Title: Candida albicans FAA4, Long-chain fatty acid-CoA ligase [A0A1D8PU56]

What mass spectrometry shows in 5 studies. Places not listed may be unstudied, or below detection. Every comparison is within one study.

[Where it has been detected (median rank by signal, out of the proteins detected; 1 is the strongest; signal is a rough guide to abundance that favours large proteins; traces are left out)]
- cultured cells [no. 360 of 3600 (3 studies, 300 to 600)]
- bone marrow-derived macrophages (Mus musculus with Candida albicans) [no. 830 of 9300 (1 study)]

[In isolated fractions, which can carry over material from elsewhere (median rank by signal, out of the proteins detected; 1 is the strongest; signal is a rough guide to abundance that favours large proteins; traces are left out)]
- cultured cells, mitochondria [no. 58 of 2000 (1 study)]